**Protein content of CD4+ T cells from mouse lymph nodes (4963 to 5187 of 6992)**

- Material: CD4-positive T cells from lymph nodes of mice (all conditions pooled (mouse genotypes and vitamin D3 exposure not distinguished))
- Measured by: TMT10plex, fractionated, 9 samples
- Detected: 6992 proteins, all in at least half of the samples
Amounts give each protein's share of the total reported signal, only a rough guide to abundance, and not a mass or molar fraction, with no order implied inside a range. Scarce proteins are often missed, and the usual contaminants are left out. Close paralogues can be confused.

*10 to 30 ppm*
Ankyrin repeat and BTB/POZ domain-containing protein 2 (Abtb2); Acyl-CoA dehydrogenase family member 11 (Acad11); Acyl-CoA-binding domain-containing protein 6 (Acbd6); Acyl-coenzyme A thioesterase 8 (Acot8); Disintegrin and metalloproteinase domain-containing protein 17 (Adam17); Adipose-secreted signaling protein (Adissp); Manganese-dependent ADP-ribose/CDP-alcohol diphosphatase (Adprm); Methylmalonate-semialdehyde/malonate-semialdehyde dehydrogenase [acylating], mitochondrial (Aldh6a1); Alpha-1,2-mannosyltransferase ALG9 (Alg9); Ankyrin repeat domain 50 (Ankrd50); Adenine nucleotide translocase lysine N-methyltransferase (Antkmt); Apolipoprotein B-100 (Apob); Aprataxin (Aptx); AT-rich interactive domain-containing protein 5B (Arid5b); ADP-ribosylation factor-like protein 6-interacting protein 6 (Arl6ip6).
ADP-ribosylation factor-like protein 8A (Arl8a); Cyclic AMP-dependent transcription factor ATF-3 (Atf3); Plasma membrane calcium-transporting ATPase 2 (Atp2b2); ATP synthase peripheral stalk subunit F6, mitochondrial (Atp5pf); V-type proton ATPase 116 kDa subunit a 2 (Atp6v0a2); Phospholipid-transporting ATPase IA (Atp8a1); BAG family molecular chaperone regulator 4 (Bag4); Basic leucine zipper transcriptional factor ATF-like (Batf); 2-oxoisovalerate dehydrogenase subunit alpha, mitochondrial (Bckdha); Bromodomain-containing protein 9 (Brd9); Biotinidase (Btd); Chromobox protein homolog 2 (Cbx2); Coiled-coil domain-containing protein 127 (Ccdc127); Coiled-coil domain-containing protein 90B, mitochondrial (Ccdc90b); T-lymphocyte activation antigen CD86 (Cd86).
Choline/ethanolaminephosphotransferase 1 (Cept1); Ceramide synthase 4 (Cers4); Small ribosomal subunit protein mS37 (Chchd1); Coiled-coil-helix-coiled-coil-helix domain-containing protein 7 (Chchd7); Chromodomain-helicase-DNA-binding protein 6 (Chd6); Chitinase domain-containing protein 1 (Chid1); Choline/ethanolamine kinase (Chkb); Charged multivesicular body protein 2b (Chmp2b); Charged multivesicular body protein 6 (Chmp6); H(+)/Cl(-) exchange transporter 7 (Clcn7); Lipid scramblase CLPTM1L (Clptm1l); Cordon-bleu protein-like 1 (Cobll1); Conserved oligomeric Golgi complex subunit 8 (Cog8); COMM domain-containing protein 7 (Commd7); NADPH-dependent 3-demethoxyubiquinone 3-hydroxylase, mitochondrial (Coq7).
Cytochrome c oxidase copper chaperone (Cox17); Cytokine receptor-like factor 2 (Crlf2); Cysteine sulfinic acid decarboxylase (Csad); Cystatin-C (Cst3); Cytochrome P450 2S1 (Cyp2s1); dCTP pyrophosphatase 1 (Dctpp1); Putative ATP-dependent RNA helicase DHX57 (Dhx57); DnaJ homolog subfamily C member 16 (Dnajc16); DNA (cytosine-5)-methyltransferase 3B (Dnmt3b); Histone-lysine N-methyltransferase, H3 lysine-79 specific (Dot1l); 2-(3-amino-3-carboxypropyl)histidine synthase subunit 2 (Dph2); Dymeclin (Dym); Etoposide-induced protein 2.4 (Ei24); Probable RNA-binding protein EIF1AD (Eif1ad); Eukaryotic translation initiation factor 4E type 2 (Eif4e2).
DNA excision repair protein ERCC-5 (Ercc5); Endoplasmic reticulum-Golgi intermediate compartment protein 2 (Ergic2); Exonuclease 3'-5' domain-containing protein 2 (Exd2); Exocyst complex component 6B (Exoc6b); 40-kDa huntingtin-associated protein (F8a1); Protein FAM210A (Fam210a); Protein FAM3A (Fam3a); Protein FAM91A1 (Fam91a1); FAST kinase domain-containing protein 5, mitochondrial (Fastkd5); F-box only protein 4 (Fbxo4); F-BAR domain only protein 2 (Fcho2); FYVE, RhoGEF and PH domain-containing protein 3 (Fgd3); Fibroblast growth factor 2 (Fgf2); Flt3-interacting zinc finger protein 1 (Fiz1); Protein FRA10AC1 homolog (Fra10ac1).
Gamma-aminobutyric acid receptor-associated protein-like 1 (Gabarapl1); Polypeptide N-acetylgalactosaminyltransferase 12 (Galnt12); ADP-ribosylation factor-binding protein GGA3 (Gga3); Gm4781; Guanine nucleotide-binding protein subunit alpha-11 (Gna11); Golgi-associated PDZ and coiled-coil motif-containing protein (Gopc); GPN-loop GTPase 2 (Gpn2); Protein GPR107 (Gpr107); G-protein-signaling modulator 1 (Gpsm1); HAUS augmin-like complex subunit 2 (Haus2); Histone deacetylase 5 (Hdac5); Histone deacetylase 8 (Hdac8); HECT domain E3 ubiquitin protein ligase 4 (Hectd4); Hemogen (Hemgn); Hypoxia-inducible factor 1-alpha (Hif1a).
Transcription factor HIVEP2 (Hivep2); Heparan sulfate 2-O-sulfotransferase 1 (Hs2st1); Heat shock protein beta-1 (Hspb1); Interleukin-21 receptor (Il21r); INO80 complex subunit E (Ino80e); Inositol polyphosphate-4-phosphatase type I A (Inpp4a); Insulin receptor (Insr); Integrator complex subunit 6-like (Ints6l); Interferon regulatory factor 8 (Irf8); Integrin alpha-5 (Itga5); Integral membrane protein 2A (Itm2a); Integral membrane protein 2C (Itm2c); Inositol 1,4,5-trisphosphate receptor-interacting protein (Itprip); KAT8 regulatory NSL complex subunit 3 (Kansl3); E3 ubiquitin-protein ligase KCMF1 (Kcmf1).
Intermediate conductance calcium-activated potassium channel protein 4 (Kcnn4); Dyslexia-associated protein KIAA0319-like protein (Kiaa0319l); Lethal(3)malignant brain tumor-like protein 2 (L3mbtl2); Ragulator complex protein LAMTOR3 (Lamtor3); Low density lipoprotein receptor adapter protein 1 (Ldlrap1); Protein lin-9 homolog (Lin9); Repressor of RNA polymerase III transcription MAF1 homolog (Maf1); Transcription factor MafG (Mafg); Mitogen-activated protein kinase kinase kinase 7 (Map3k7); Mitogen-activated protein kinase kinase kinase kinase 2 (Map4k2); Ensconsin (Map7); Methylmalonyl-CoA epimerase, mitochondrial (Mcee); Mitochondrial dynamics protein MID51 (Mief1); MIF4G domain-containing protein (Mif4gd); Motile sperm domain-containing protein 2 (Mospd2).
Mannose-6-phosphate isomerase (Mpi); Large ribosomal subunit protein uL10m (Mrpl10); Large ribosomal subunit protein bL32m (Mrpl32); B-lymphocyte antigen CD20 (Ms4a1); Phosphatidylinositol-3,5-bisphosphate 3-phosphatase MTMR6 (Mtmr6); Myotubularin-related protein 9 (Mtmr9); Unconventional myosin-Ib (Myo1b); NEDD4-binding protein 1 (N4bp1); Neutral cholesterol ester hydrolase 1 (Nceh1); Nucleolus and neural progenitor protein (Nepro); NF-kappa-B inhibitor beta (Nfkbib); Neurogenic locus notch homolog protein 2 (Notch2); Neuropilin-1 (Nrp1); 5'-nucleotidase (Nt5e); Bis(5'-nucleosyl)-tetraphosphatase [asymmetrical] (Nudt2).
Optic atrophy 3 protein homolog (Opa3); OTU domain-containing protein 5 (Otud5); PAXIP1-associated glutamate-rich protein 1A (Pagr1a); Protein mono-ADP-ribosyltransferase PARP10 (Parp10); High affinity 3',5'-cyclic-AMP phosphodiesterase 7A (Pde7a); [Pyruvate dehydrogenase (acetyl-transferring)] kinase isozyme 2, mitochondrial (Pdk2); Polyhomeotic-like protein 2 (Phc2); Procollagen-lysine,2-oxoglutarate 5-dioxygenase 2 (Plod2); Phospholipid scramblase 3 (Plscr3); Calcium-independent phospholipase A2-gamma (Pnpla8); DNA-directed RNA polymerases I, II, and III subunit RPABC5 (Polr2l); DNA-directed RNA polymerase III subunit RPC4 (Polr3d); Protection of telomeres protein 1 (Pot1); Protein phosphatase 1H (Ppm1h); Apoptosis-stimulating of p53 protein 1 (Ppp1r13b).
Protein phosphatase 3 catalytic subunit alpha (Ppp3ca); 5'-AMP-activated protein kinase subunit beta-1 (Prkab1); Protein kinase C iota type (Prkci); Protein arginine N-methyltransferase 9 (Prmt9); Protein PRRC2B (Prrc2b); Prostaglandin F2 receptor negative regulator (Ptgfrn); Tyrosine-protein phosphatase non-receptor type 12 (Ptpn12); Tyrosine-protein phosphatase non-receptor type 18 (Ptpn18); Protein tyrosine phosphatase receptor type C-associated protein (Ptprcap); Uncharacterized protein C3orf38 homolog (Q3TTL0); UPF0461 protein C5orf24 homolog (Q80X32); Coiled-coil domain-containing protein R3HCC1L (R3hcc1l); Prenylated Rab acceptor protein 1 (Rabac1); RNA-binding motif protein, X chromosome (Rbmx); Receptor expression-enhancing protein 3 (Reep3).
Receptor expression-enhancing protein 4 (Reep4); Retroelement silencing factor 1 (Resf1); RE1-silencing transcription factor (Rest); Ribonuclease H1 (Rnaseh1); E3 ubiquitin-protein ligase RNF14 (Rnf14); RNA-binding protein Ro60 (RO60); Ribosomal protein S6 kinase beta-2 (Rps6kb2); Ras-related protein R-Ras (Rras); Reticulon-3 (Rtn3); NAD(P)H oxidoreductase RTN4IP1, mitochondrial (Rtn4ip1); Syntenin-1 (Sdcbp); Syntenin-2 (Sdcbp2); Protein transport protein Sec24A (Sec24a); Selenoprotein S (Selenos); Septin-8 (Septin8).
Glia-derived nexin (Serpine2); SH2B adapter protein 1 (Sh2b1); Paired amphipathic helix protein Sin3b (Sin3b); NAD-dependent protein deacetylase sirtuin-7 (Sirt7); Sodium- and chloride-dependent taurine transporter (Slc6a6); SRA stem-loop-interacting RNA-binding protein, mitochondrial (Slirp); Small integral membrane protein 12 (Smim12); Beta-2-syntrophin (Sntb2); Son of sevenless homolog 2 (Sos2); Kinetochore protein Spc24 (Spc24); Transforming acidic coiled-coil-containing protein 2 (Tacc2); Transcriptional adapter (Tada2b); Transcription initiation factor TFIID subunit 8 (Taf8); Poly(A) RNA polymerase GLD2 (Tent2); Transcription factor E3 (Tfe3/Mitf).
Transcription factor EB (Tfeb); Transmembrane and coiled-coil domain-containing protein 6 (Tmco6); Transmembrane protein 106B (Tmem106b); Novel acetylcholine receptor chaperone (Tmem35a); Thioredoxin-related transmembrane protein 4 (Tmx4); Target of Myb1 membrane trafficking protein (Tom1); Thiopurine S-methyltransferase (Tpmt); TNF receptor-associated factor 1 (Traf1); TRAF-type zinc finger domain-containing protein 1 (Trafd1); Trafficking protein particle complex subunit 13 (Trappc13); Tumor protein p53-inducible protein 11 (Trp53i11); Tuberin (Tsc2); E3 ubiquitin-protein ligase TTC3 (Ttc3); Tetratricopeptide repeat protein 9C (Ttc9c); Tubulin alpha-8 chain (Tuba8).
Tubulin beta-6 chain (Tubb6); tRNA wybutosine-synthesizing protein 3 homolog (Tyw3); Ubiquitin-conjugating enzyme E2 variant 3 (Uevld); Up-regulator of cell proliferation (Urgcp); Vacuolar protein sorting-associated protein 37B (Vps37b); von Willebrand factor (Vwf); WD repeat-containing protein 55 (Wdr55); WD repeat-containing protein 7 (Wdr7); E3 ubiquitin-protein ligase XIAP (Xiap); Threonylcarbamoyl-AMP synthase (Yrdc); Zinc finger protein 407 (Zfp407); Zinc finger protein 24 (Znf24); Zinc finger protein 865 (Znf865); U2 small nuclear ribonucleoprotein auxiliary factor 35 kDa subunit-related protein 2 (Zrsr2); Zinc finger and SCAN domain-containing protein 21 (Zscan21).